RHTO_04590 (DUF2235 family protein), Rhodotorula toruloides

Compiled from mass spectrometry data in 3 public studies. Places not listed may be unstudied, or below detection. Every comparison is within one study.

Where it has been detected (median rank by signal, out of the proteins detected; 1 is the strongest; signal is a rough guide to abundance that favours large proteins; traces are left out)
- cultured cells; no. 1400 of 2800 (3 studies, 1300 to 1800)

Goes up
- Rhodotorula toruloides CBS 14 cells grown in batch bioreactor cultures under nitrogen limitation; xylose vs glucose as sole carbon source: 2.6× (n=3)
- Rhodotorula toruloides cells grown on xylose in batch bioreactors; 120 h stationary phase vs 48 h exponential phase: 2.1× (n=3)
- Rhodotorula toruloides cells grown on xylose in batch bioreactors; 168 h late stationary phase vs 48 h exponential phase: 2.6× (n=3)